PF3D7_1203500 Threonylcarbamoyl-AMP synthase in Plasmodium falciparum

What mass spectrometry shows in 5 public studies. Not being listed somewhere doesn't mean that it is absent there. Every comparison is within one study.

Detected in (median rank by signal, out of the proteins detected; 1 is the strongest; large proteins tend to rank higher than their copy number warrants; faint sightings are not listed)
* stage V gametocytes: rank 690 of 2300 (1 study)
* asexual blood stage (Plasmodium falciparum with Homo sapiens): rank 1700 of 5900 (1 study)
* cultured cells: rank 1500 of 3800 (2 studies, 1500 to 1600)
* cultured cells (Plasmodium falciparum with Homo sapiens): rank 1700 of 2600 (1 study)
* gametocytes: rank 2700 of 4300 (1 study)